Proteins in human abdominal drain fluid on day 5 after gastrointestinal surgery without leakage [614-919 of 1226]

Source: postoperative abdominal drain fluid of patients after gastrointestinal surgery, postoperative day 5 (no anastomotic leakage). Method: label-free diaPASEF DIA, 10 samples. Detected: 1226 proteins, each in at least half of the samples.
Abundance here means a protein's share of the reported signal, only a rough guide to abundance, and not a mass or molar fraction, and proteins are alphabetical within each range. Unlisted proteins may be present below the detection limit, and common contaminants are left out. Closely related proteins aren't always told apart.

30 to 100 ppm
  ACSL1
  ADAMTS13
  ADSL
  AKR1A1
  ALCAM
  ALDH1A1
  ALDH9A1
  ALDOC
  ALOX15
  ANP32A
  ANP32B
  ANXA11
  ANXA4
  ANXA7
  AOC3
  AP1G1
  AP2M1
  AP2S1
  APEH
  APRT
  ASL
  ATIC
  ATP5F1A
  ATP5F1B
  ATP6V1A
  ATP6V1B2
  BSG
  CA3
  CAB39
  CAND1
  CCT2
  CCT3
  CCT4
  CCT5
  CCT6A
  CCT7
  CDA
  CDC37
  CDH1
  CLEC11A
  CLSTN1
  CNDP2
  COL15A1
  COLEC11
  CORO1C
  CORO7
  CPNE3
  CPPED1
  CTSL
  CXCL5
  CXCL8
  CYBA
  DBH
  DBNL
  DCN
  DCXR
  DDB1
  DDX39A/DDX39B
  DPP4
  DSG2
  EEF1D
  EIF4A1
  EPB41
  ERP29
  FABP5
  FBLN2
  FBLN5
  FBN1
  FCN1
  FLII
  FLOT1
  FUS
  GANAB
  GBE1
  GDI1
  GFUS
  GLO1
  GLRX
  GNB1
  GNPDA1
  GOT1
  GRB2
  H2BC26
  HLA-A
  HLA-B
  HMGB3
  HNRNPA3
  HNRNPK
  HPRT1
  HSPA4
  HSPB1
  HSPE1
  HTRA1
  ICAM1
  ICAM3
  IGHV1-24
  IGHV3-20
  ILF3
  KCTD12
  KPNB1
  KRT8
  LAMA4
  LAMB1
  LAMC1
  LAMP1
  LILRA3
  LRP1
  MAN2B1
  MAPK1
  MAPK14
  MMRN2
  MVP
  MXRA5
  MYADM
  MYL6
  NADK
  NCF4
  NHERF1
  NID1
  NME2
  NONO
  NPEPPS
  NSF
  PABPC1
  PADI2
  PAFAH1B1
  PAFAH1B2
  PAK2
  PCBP2
  PCMT1
  PDCD6IP
  PDIA4
  PDIA6
  PFKL
  PGLS
  PLA2G7
  PLBD1
  PLEC
  PLIN3
  PPP1CA/PPP1CB
  PPP1R7
  PPP2R1A
  PRKACA
  PSMA2
  PSMA5
  PSMB4
  PSMB6
  PSMB7
  PSMB8
  PSMB9
  PSMD2
  PSMD3
  PTPA
  PTPRJ
  QPCT
  RAB18
  RAB27A
  RAB2A
  RAB8B
  RAD23B
  RALA/RALB
  RALY
  RBMX
  RHOG
  RNASE4
  RPLP0
  RPS14
  RPS16
  RPS18
  RPS2
  RPS25
  RPS9
  RSU1
  RTN3
  SAR1A
  SEPTIN7
  SEPTIN9
  SERPINB6
  SIRPA
  SLC3A2
  SNCA
  SNRPB/SNRPN
  SNRPD3
  SPP1
  SPP2
  SPTAN1
  SRI
  SRPX
  SRSF2
  SRSF7
  SUB1
  TBCA
  TCP1
  TGM2
  THBS2
  TIMP2
  TNFAIP6
  TPD52L2
  TSN
  TUBA4B
  TUBAL3
  TWF2
  TXNDC17
  TXNL1
  TXNRD1
  UBE2I
  UBE2L3
  USP14
  VCAM1
  WARS1
  XRCC6
  YWHAE
  YWHAQ
  ZYX

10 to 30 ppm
  ABHD14B
  ACE
  ADD1
  ALDH16A1
  AP1S2
  APBB1IP
  APOC2
  ARL8A/ARL8B
  B4GALT1
  BLMH
  CANX
  CAPZA2
  CCL14
  CEACAM8
  CKM
  CLIC4
  COPA
  COPB1
  COPB2
  CR1
  DAG1
  DARS1
  DDX17
  DPP3
  DYNC1H1
  EWSR1
  FBP1
  FDPS
  FUBP1
  GIMAP4
  GMPPB
  GNB2
  GYS1
  HAGH
  HARS1
  HCLS1
  HEXB
  HNRNPM
  HSPD1
  IGHV1-58
  IGKV1D-13/IGKV1-13
  ILF2
  INPP5D
  LAP3
  LBR
  LMAN2
  LXN
  MARCKS
  MTHFD1
  MYO1F
  OLA1
  OSTF1
  PAFAH1B3
  PDXK
  PLEK
  PLS1
  PPBP
  PPP2CA
  PSMB3
  PSMC3
  PSMD11
  PSMD6
  PSMD9
  PTBP1
  PTPRG
  QDPR
  RAB10
  RAB14
  RAB3D
  RAB5C
  RARRES1
  RARRES2
  RNASET2
  RPIA
  RPL12
  RPL15
  RPL4
  RPL7A
  RPS28
  RPS7
  SET
  SFPQ
  SSC5D
  SULT1A1
  THBS4
  TMPO
  TPM1
  TPP2
  TPT1
  USP5
  WBP2
  XPO1